Drosophila melanogaster CG8775 – glutamyl aminopeptidase

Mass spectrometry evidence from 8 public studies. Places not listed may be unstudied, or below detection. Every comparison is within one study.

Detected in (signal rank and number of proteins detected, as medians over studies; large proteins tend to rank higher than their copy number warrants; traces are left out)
midgut: rank 210 of 1400 (2 studies, 46 to 380)
prepupa: rank 1300 of 6900 (1 study)
whole body: rank 1200 of 4300 (2 studies)
head: rank 1400 of 5800 (2 studies, 1300 to 1600)
larva: rank 2300 of 5100 (2 studies, 1800 to 2800)

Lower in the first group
dissected guts of adult male Drosophila melanogaster | P. entomophila infection (6 h) vs uninfected | 2.2× (n=5)
dissected guts of adult male Drosophila melanogaster | P. entomophila infection (16 h) vs uninfected | 3× (n=5)
dissected guts of adult female Drosophila melanogaster | P. entomophila infection (16 h) vs uninfected | 3.6× (n=5)